== Displacement of the OB-b3 photoaffinity probe by its parent oligobenzamide in human SJSA-1 cells ==

OB-b3 is a photoactivatable, clickable version of OB-b, an N-substituted oligobenzamide α-helix mimetic made to inhibit the interaction between p53 and its negative regulator MDM2. SJSA-1 osteosarcoma cells were treated with the probe alone, or with the probe plus a two-fold excess of unmodified OB-b. They were then UV-crosslinked, and labelled proteins were clicked to biotin and enriched on NeutrAvidin resin. Proteins that the parent compound displaces from the probe point to binding sites the probe and parent share, as opposed to general labelling by the crosslinker.

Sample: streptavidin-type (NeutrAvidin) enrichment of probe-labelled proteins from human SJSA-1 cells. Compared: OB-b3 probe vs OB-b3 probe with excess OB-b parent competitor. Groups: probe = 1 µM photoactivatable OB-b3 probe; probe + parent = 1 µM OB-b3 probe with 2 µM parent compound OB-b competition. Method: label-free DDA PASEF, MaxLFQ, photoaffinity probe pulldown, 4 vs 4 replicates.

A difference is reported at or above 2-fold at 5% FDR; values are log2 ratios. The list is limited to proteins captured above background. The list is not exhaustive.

Of 2091 proteins tested, 5 were higher and 1 lower in “probe” than in “probe + parent”.

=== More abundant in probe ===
- TRIM25 [Q14258] [+1.7, 4/4 agree]
- HSD17B4 [P51659] [+1.6, 4/4 agree]
- LTA4H [P09960] [+1.3, 4/4 agree]
- CYP27A1 [Q02318] [+1.2, 4/4 agree]
- SARAF [Q96BY9] [+1.2, 4/4 agree]

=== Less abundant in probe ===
- OS9 [Q13438] [-1.1, 4/4 agree]

Very few proteins are competed off. Those that are include the E3 ligase TRIM25, the peroxisomal β-oxidation enzyme HSD17B4, leukotriene A-4 hydrolase and the mitochondrial sterol hydroxylase CYP27A1, which are candidate targets of the oligobenzamide scaffold. The ER-associated degradation lectin OS-9 goes the other way and is recovered more when the competitor is present.